# glula (Glutamine synthetase), Danio rerio

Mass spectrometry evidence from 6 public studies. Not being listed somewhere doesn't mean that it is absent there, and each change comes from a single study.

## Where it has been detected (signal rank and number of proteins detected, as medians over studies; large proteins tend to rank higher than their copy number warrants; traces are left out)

* medulla oblongata: #23 of 580 (1 study)
* tectum and habenula: #32 of 720 (1 study)
* telencephalon: #35 of 700 (1 study)
* eye: #220 of 1700 (2 studies, 81 to 350)
* sperm: #3200 of 4700 (1 study)

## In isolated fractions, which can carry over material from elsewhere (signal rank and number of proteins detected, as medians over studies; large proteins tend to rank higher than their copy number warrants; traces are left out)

* brain, myelin: #45 of 480 (1 study)
* retina photoreceptors, outer segments: #130 of 1000 (1 study)

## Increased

* whole eyes of adult zebrafish; bbs1 knockout vs wild type: 1.8× (n=4)

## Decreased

* zebrafish PAC2 embryonic cell line cultured cells; day 18 (early stationary phase) vs day 7 (mid-exponential phase): 2.6× (n=3)